== Protein content of human first-trimester chorionic villi from elective terminations [1-216 of 1512] ==

Chorionic villi are the finger-like projections of the early placenta. They are covered by trophoblast and have a core of stroma and fetal blood vessels, and they are bathed in maternal blood. These samples were fresh-frozen villi taken at 6 to 10 weeks of gestation from women having elective abortions who had no history of miscarriage and whose pregnancies had no chromosomal abnormalities.

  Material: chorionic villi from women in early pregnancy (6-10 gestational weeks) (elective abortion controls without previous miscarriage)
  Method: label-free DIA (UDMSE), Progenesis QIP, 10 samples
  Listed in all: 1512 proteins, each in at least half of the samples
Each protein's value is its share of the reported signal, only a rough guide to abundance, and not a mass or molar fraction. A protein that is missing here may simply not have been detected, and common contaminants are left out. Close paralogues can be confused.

Rank	Gene name	Protein	Share (%)
1	ALB	Albumin	1.8
2	TGM2	Protein-glutamine gamma-glutamyltransferase 2	0.95
3	MYH9	Myosin-9	0.92
4	PDIA3	Protein disulfide-isomerase A3	0.84
5	H2AC20/H2AC18/H2AC11/…	Histone H2A type 2-C	0.79
6	P4HB	Protein disulfide-isomerase	0.78
7	PDIA4	Protein disulfide-isomerase A4	0.75
8	LMNA	Prelamin-A/C	0.74
9	VIM	Vimentin	0.73
10	CALR	Calreticulin	0.69
11	KRT8	Keratin, type II cytoskeletal 8	0.67
12	HSPA5	Endoplasmic reticulum chaperone BiP	0.67
13	CLTC	Clathrin heavy chain 1	0.65
14	COL1A2	Collagen alpha-2(I) chain	0.6
15	HSP90B1	Endoplasmin	0.58
16	ANXA6	Annexin A6	0.56
17	COL14A1	Collagen alpha-1(XIV) chain	0.54
18	COL6A2	Collagen alpha-2(VI) chain	0.53
19	KRT19	Keratin, type I cytoskeletal 19	0.53
20	HDLBP	Vigilin	0.51
21	ANXA5	Annexin A5	0.5
22	LAMC1	Laminin subunit gamma-1	0.49
23	H4C1	Histone H4	0.49
24	FGA	Fibrinogen alpha chain	0.49
25	ACTG1/ACTB	Actin, cytoplasmic 2	0.48
26	HSD3B1/HSD3B2	3 beta-hydroxysteroid dehydrogenase/Delta 5-->4-isomerase type 1	0.48
27	IQGAP1	Ras GTPase-activating-like protein IQGAP1	0.47
28	VCP	Transitional endoplasmic reticulum ATPase	0.46
29	FGB	Fibrinogen beta chain	0.45
30	KRT18	Keratin, type I cytoskeletal 18	0.43
31	MYH10	Myosin-10	0.43
32	FGG	Fibrinogen gamma chain	0.42
33	ATP5F1A	ATP synthase F(1) complex subunit alpha, mitochondrial	0.41
34	COL6A1	Collagen alpha-1(VI) chain	0.41
35	ANXA1	Annexin A1	0.41
36	PPIB	Peptidyl-prolyl cis-trans isomerase B	0.4
37	TF	Serotransferrin	0.39
38	RPN1	Dolichyl-diphosphooligosaccharide--protein glycosyltransferase subunit 1	0.39
39	ATP5F1B	ATP synthase F(1) complex subunit beta, mitochondrial	0.39
40	CANX	Calnexin	0.37
41	NID2	Nidogen-2	0.36
42	KRT7	Keratin, type II cytoskeletal 7	0.36
43	RRBP1	Ribosome-binding protein 1	0.34
44	EIF3A	Eukaryotic translation initiation factor 3 subunit A	0.34
45	COL1A1	Collagen alpha-1(I) chain	0.33
46	MYH14	Myosin-14	0.33
47	COL4A2	Collagen alpha-2(IV) chain	0.33
48	COPA	Coatomer subunit alpha	0.33
49	GANAB	Neutral alpha-glucosidase AB	0.31
50	CCT3	T-complex protein 1 subunit gamma	0.31
51	HSPA9	Stress-70 protein, mitochondrial	0.31
52	HSPB1	Heat shock protein beta-1	0.3
53	C3	Complement C3	0.29
54	FNDC3A	Fibronectin type-III domain-containing protein 3A	0.29
55	NINL	Ninein-like protein	0.28
56	MYH11	Myosin-11	0.28
57	IGKC	Immunoglobulin kappa constant	0.28
58	CKAP4	Cytoskeleton-associated protein 4	0.28
59	DDX17	Probable ATP-dependent RNA helicase DDX17	0.28
60	HPX	Hemopexin	0.28
61	LGALS1	Galectin-1	0.27
62	COL3A1	Collagen alpha-1(III) chain	0.27
63	PDIA6	Protein disulfide-isomerase A6	0.27
64	PPIA	Peptidyl-prolyl cis-trans isomerase A	0.26
65	ILVBL	2-hydroxyacyl-CoA lyase 2	0.26
66	DES/DDI1	Desmin	0.26
67	LAMB1	Laminin subunit beta-1	0.26
68	VCL	Vinculin	0.26
69	ACTN4	Alpha-actinin-4	0.26
70	HNRNPR	Heterogeneous nuclear ribonucleoprotein R	0.25
71	CGB3/CGB7/CGB2/…	Choriogonadotropin subunit beta 3	0.25
72	ITGB1	Integrin beta-1	0.25
73	IFT172	Intraflagellar transport protein 172 homolog	0.25
74	SND1	Staphylococcal nuclease domain-containing protein 1	0.25
75	CTNND1	Catenin delta-1	0.25
76	PDIA5	Protein disulfide-isomerase A5	0.25
77	HSPD1	60 kDa heat shock protein, mitochondrial	0.25
78	RPS3A	Small ribosomal subunit protein eS1	0.25
79	ACADVL	Very long-chain specific acyl-CoA dehydrogenase, mitochondrial	0.25
80	ENO1	Alpha-enolase	0.24
81	VWA8	von Willebrand factor A domain-containing protein 8	0.24
82	HNRNPU	Heterogeneous nuclear ribonucleoprotein U	0.24
83	BSG	Basigin	0.24
84	CKMT1A	Creatine kinase U-type, mitochondrial	0.24
85	EZR	Ezrin	0.24
86	GSN	Gelsolin	0.23
87	TPM4	Tropomyosin alpha-4 chain	0.23
88	HBA1	Hemoglobin subunit alpha	0.23
89	SEC22B	Vesicle-trafficking protein SEC22b	0.23
90	ANKRD35	Ankyrin repeat domain-containing protein 35	0.23
91	HNRNPM	Heterogeneous nuclear ribonucleoprotein M	0.22
92	CCT4	T-complex protein 1 subunit delta	0.22
93	STS	Steryl-sulfatase	0.22
94	MAOA	Amine oxidase [flavin-containing] A	0.22
95	SERPINH1	Serpin H1	0.21
96	GLG1	Golgi apparatus protein 1	0.21
97	DCN	Decorin	0.21
98	A2M	Alpha-2-macroglobulin	0.21
99	RACK1	Small ribosomal subunit protein RACK1	0.21
100	HNRNPK	Heterogeneous nuclear ribonucleoprotein K	0.21
101	PLG	Plasminogen	0.21
102	TBL2	Transducin beta-like protein 2	0.21
103	ANXA2	Annexin A2	0.21
104	YBX1/YBX2	Y-box-binding protein 1	0.21
105	LUM	Lumican	0.2
106	UGGT1	UDP-glucose:glycoprotein glucosyltransferase 1	0.2
107	YWHAZ	14-3-3 protein zeta/delta	0.2
108	RPS2	Small ribosomal subunit protein uS5	0.2
109	NT5E	5'-nucleotidase	0.2
110	HNRNPA2B1	Heterogeneous nuclear ribonucleoproteins A2/B1	0.2
111	HIBADH	3-hydroxyisobutyrate dehydrogenase, mitochondrial	0.19
112	PARP1	Poly [ADP-ribose] polymerase 1	0.19
113	ERP44	Endoplasmic reticulum resident protein 44	0.19
114	RPL32	Large ribosomal subunit protein eL32	0.19
115	CAPN6	Calpain-6	0.19
116	LMNB2	Lamin-B2	0.19
117	EEF2	Elongation factor 2	0.19
118	RPLP0/RPLP0P6	Large ribosomal subunit protein uL10	0.19
119	MYOF	Myoferlin	0.18
120	HSP90AA1	Heat shock protein HSP 90-alpha	0.18
121	RPLP2	Large ribosomal subunit protein P2	0.18
122	LMNB1	Lamin-B1	0.18
123	LMAN2	Vesicular integral-membrane protein VIP36	0.18
124	NCL	Nucleolin	0.18
125	FDX1	Adrenodoxin, mitochondrial	0.18
126	PRPH	Peripherin	0.18
127	SFPQ	Splicing factor, proline- and glutamine-rich	0.18
128	OGDH	2-oxoglutarate dehydrogenase complex component E1	0.18
129	NEFM	Neurofilament medium polypeptide	0.18
130	CYP11A1	Cholesterol side-chain cleavage enzyme, mitochondrial	0.18
131	RAB3B	Ras-related protein Rab-3B	0.18
132	FBLN1	Fibulin-1	0.18
133	UGP2	UTP--glucose-1-phosphate uridylyltransferase	0.18
134	DYSF	Dysferlin	0.18
135	DPP4	Dipeptidyl peptidase 4	0.17
136	BASP1	Brain acid soluble protein 1	0.17
137	LRRC59	Leucine-rich repeat-containing protein 59	0.17
138	HSPA8	Heat shock cognate 71 kDa protein	0.17
139	EEF1A1P5/EEF1A1	Putative elongation factor 1-alpha-like 3	0.17
140	PDCD6IP	Programmed cell death 6-interacting protein	0.17
141	UBA1	Ubiquitin-like modifier-activating enzyme 1	0.17
142	AP2A1	AP-2 complex subunit alpha-1	0.17
143	APOH	Beta-2-glycoprotein 1	0.17
144	DAB2	Disabled homolog 2	0.17
145	CNTNAP4	Contactin-associated protein-like 4	0.16
146	TGFBI	Transforming growth factor-beta-induced protein ig-h3	0.16
147	ANXA4	Annexin A4	0.16
148	RPL12	Large ribosomal subunit protein uL11	0.16
149	DDOST	Dolichyl-diphosphooligosaccharide--protein glycosyltransferase 48 kDa subunit	0.16
150	HEBP2	Heme-binding protein 2	0.16
151	DHX9	ATP-dependent RNA helicase A	0.16
152	IDH2	Isocitrate dehydrogenase [NADP], mitochondrial	0.16
153	ANXA3	Annexin A3	0.16
154	GPNMB	Transmembrane glycoprotein NMB	0.16
155	HADHA	Trifunctional enzyme subunit alpha, mitochondrial	0.16
156	AP2M1	AP-2 complex subunit mu	0.16
157	RPL13	Large ribosomal subunit protein eL13	0.16
158	XRCC6	X-ray repair cross-complementing protein 6	0.15
159	CP	Ceruloplasmin	0.15
160	XRCC5	X-ray repair cross-complementing protein 5	0.15
161	RPS12	Small ribosomal subunit protein eS12	0.15
162	HSD11B2	11-beta-hydroxysteroid dehydrogenase type 2	0.15
163	KHDRBS1/KHDRBS3	KH domain-containing, RNA-binding, signal transduction-associated protein 1	0.15
164	MATR3	Matrin-3	0.15
165	NID1	Nidogen-1	0.15
166	EEF1AKMT4-ECE2	EEF1AKMT4-ECE2 readthrough transcript protein	0.15
167	PHB2	Prohibitin-2	0.15
168	RPN2	Dolichyl-diphosphooligosaccharide--protein glycosyltransferase subunit 2	0.15
169	RPS18	Small ribosomal subunit protein uS13	0.15
170	ILF3	Interleukin enhancer-binding factor 3	0.15
171	CDCA2	Cell division cycle-associated protein 2	0.15
172	CCT8	T-complex protein 1 subunit theta	0.15
173	CRKL	Crk-like protein	0.15
174	RPL27A	Large ribosomal subunit protein uL15	0.15
175	S100P	Protein S100-P	0.15
176	MSN	Moesin	0.15
177	RAB14	Ras-related protein Rab-14	0.14
178	RPL6	Large ribosomal subunit protein eL6	0.14
179	CFH	Complement factor H	0.14
180	RPS4X	Small ribosomal subunit protein eS4, X isoform	0.14
181	RNF40	E3 ubiquitin-protein ligase BRE1B	0.14
182	TFRC	Transferrin receptor protein 1	0.14
183	RPL23	Large ribosomal subunit protein uL14	0.14
184	S100A11	Protein S100-A11	0.14
185	RCN1	Reticulocalbin-1	0.14
186	EEF1G	Elongation factor 1-gamma	0.14
187	LAMP2	Lysosome-associated membrane glycoprotein 2	0.14
188	COL15A1	Collagen alpha-1(XV) chain	0.14
189	NACA/NACA4P	Nascent polypeptide-associated complex subunit alpha, muscle-specific form	0.14
190	HNRNPA1	Heterogeneous nuclear ribonucleoprotein A1	0.13
191	HSPA4	Heat shock 70 kDa protein 4	0.13
192	EFTUD2	116 kDa U5 small nuclear ribonucleoprotein component	0.13
193	LMAN1	Protein ERGIC-53	0.13
194	JUP	Junction plakoglobin	0.13
195	HYOU1	Hypoxia up-regulated protein 1	0.13
196	HSD17B4	Peroxisomal multifunctional enzyme type 2	0.13
197	SLC2A1	Solute carrier family 2, facilitated glucose transporter member 1	0.13
198	PKM	Pyruvate kinase PKM	0.13
199	TUFM	Elongation factor Tu, mitochondrial	0.13
200	SFXN1	Sideroflexin-1	0.13
201	CALD1	Caldesmon	0.13
202	COPG1	Coatomer subunit gamma-1	0.13
203	RPS27A/UBB/UBC/…	Ubiquitin-ribosomal protein eS31 fusion protein	0.13
204	TINAGL1	Tubulointerstitial nephritis antigen-like	0.13
205	SLC25A13	Electrogenic aspartate/glutamate antiporter SLC25A13, mitochondrial	0.13
206	NUCB2	Nucleobindin-2	0.13
207	GDF15	Growth/differentiation factor 15	0.13
208	CORO1C	Coronin-1C	0.13
209	HNRNPC/HNRNPCL2/HNRNPCL3/…	Heterogeneous nuclear ribonucleoproteins C1/C2	0.13
210	GC	Vitamin D-binding protein	0.13
211	AK2	Adenylate kinase 2, mitochondrial	0.13
212	HNRNPL	Heterogeneous nuclear ribonucleoprotein L	0.12
213	STIP1	Stress-induced-phosphoprotein 1	0.12
214	HNRNPD	Heterogeneous nuclear ribonucleoprotein D0	0.12
215	VPS35	Vacuolar protein sorting-associated protein 35	0.12
216	RPL7A	Large ribosomal subunit protein eL8	0.12

The epithelial keratins KRT7, KRT8, KRT18 and KRT19 mark the trophoblast, and 3-beta-hydroxysteroid dehydrogenase reflects placental progesterone synthesis. Collagens, laminin and nidogen-2 come from the villous stroma and basement membrane. Albumin, fibrinogen chains and transferrin rank high because the tissue is bathed in maternal blood.